**rbbp8, DNA endonuclease RBBP8 in Xenopus laevis [Q6GNV6]**

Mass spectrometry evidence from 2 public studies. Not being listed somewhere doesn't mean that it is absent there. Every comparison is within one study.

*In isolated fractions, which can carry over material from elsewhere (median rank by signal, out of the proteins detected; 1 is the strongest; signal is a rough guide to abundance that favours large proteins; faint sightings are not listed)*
egg extract, chromatin | no. 250 of 1100 (2 studies, 180 to 310)

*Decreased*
Polk depletion vs mock depletion, on UV-C treated sperm chromatin, in chromatin-bound proteins from sperm chromatin incubated in Xenopus laevis egg extract: 2-fold (n=4)

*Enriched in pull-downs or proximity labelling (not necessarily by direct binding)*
SCAI-N antibody pull-down vs control IgG, in antibody pull-downs from Xenopus laevis egg extract: 8-fold (n=4)